Title: Toxoplasma gondii Uncharacterized protein (TGGT1_235380) [S7VZP1]

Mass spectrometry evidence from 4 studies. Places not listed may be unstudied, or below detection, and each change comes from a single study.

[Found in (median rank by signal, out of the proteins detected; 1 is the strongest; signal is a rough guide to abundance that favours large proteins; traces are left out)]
tachyzoites; #1300 of 4800 (2 studies, 1000 to 1600)
cultured cells; #1000 of 2600 (1 study)

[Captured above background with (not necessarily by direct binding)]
FRM1-TurboID biotinylation vs parental strain without TurboID — streptavidin pull-downs from Toxoplasma gondii RH tachyzoites grown in human fibroblasts — quantified only in FRM1-TurboID (n=3)